**Pseudomonas aeruginosa ccmH – Cytochrome c-type biogenesis protein CcmH**

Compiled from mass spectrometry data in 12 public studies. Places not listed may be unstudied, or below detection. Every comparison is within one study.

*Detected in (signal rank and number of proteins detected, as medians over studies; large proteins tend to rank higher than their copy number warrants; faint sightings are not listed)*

- cultured cells (Pseudomonas aeruginosa with Pseudomonas phage WCHPA-P1)  rank 650 of 3400 (1 study)
- cultured cells  rank 1800 of 3300 (9 studies, middle half 1500 to 2000)
- cultured cells (Pseudomonas aeruginosa with Pseudomonas phage phiKZ)  rank 2000 of 3300 (1 study)
- intracellular in epithelial cells (Pseudomonas aeruginosa with Homo sapiens)  rank 2600 of 4200 (1 study)

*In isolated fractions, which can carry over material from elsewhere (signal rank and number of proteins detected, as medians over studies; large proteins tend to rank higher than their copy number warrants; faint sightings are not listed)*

- cultured cells, membranes  rank 620 of 3600 (1 study)

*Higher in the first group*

- carbenicillin (4 h) vs untreated 4 h control, in Pseudomonas aeruginosa clinical isolate LESB58 grown in cation-adjusted Mueller-Hinton broth: 2.2x (n=4)
- oxaborole-resistant mutant 5 vs wild type, in Pseudomonas aeruginosa cultured in LB medium to early stationary phase: 2.4x (n=4)
- oxaborole-resistant mutant 7 vs wild type, in Pseudomonas aeruginosa cultured in LB medium to early stationary phase: 2.4x (n=4)
- oxaborole-resistant mutant 10 vs wild type, in Pseudomonas aeruginosa cultured in LB medium to early stationary phase: 2.7x (n=4)
- oxaborole-resistant mutant 11 vs wild type, in Pseudomonas aeruginosa cultured in LB medium to early stationary phase: 3.6x (n=4)